## Sphingomyelin species in vehicle-treated human MCF-7 breast cancer cells

MCF-7 is an estrogen receptor-positive human breast cancer cell line. These cells received only DMSO vehicle for a week, with one passage midway, and serve as untreated controls in a study of estrogen receptor degradation and CDK4/6 inhibition. Sphingomyelins were measured by targeted shotgun lipidomics and are identified by the N-acyl chain attached to the sphingosine backbone.

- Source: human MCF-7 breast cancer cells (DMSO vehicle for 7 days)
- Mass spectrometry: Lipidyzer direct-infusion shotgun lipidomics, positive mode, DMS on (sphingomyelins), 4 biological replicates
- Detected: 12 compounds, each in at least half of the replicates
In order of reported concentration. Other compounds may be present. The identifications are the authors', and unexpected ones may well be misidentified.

rank	molecule
1	SM 18:1;O2/16:0
2	SM 18:1;O2/24:1
3	SM 18:1;O2/24:0
4	SM 18:1;O2/22:0
5	SM 18:1;O2/26:1
6	SM 18:1;O2/20:0
7	SM 18:1;O2/26:0
8	SM 18:1;O2/18:0
9	SM 18:1;O2/22:1
10	SM 18:1;O2/14:0
11	SM 18:1;O2/18:1
12	SM 18:1;O2/20:1

The palmitoyl (16:0) species is the most abundant, followed by the very-long-chain 24:1 and 24:0 species. This pattern is typical of mammalian cell sphingomyelin.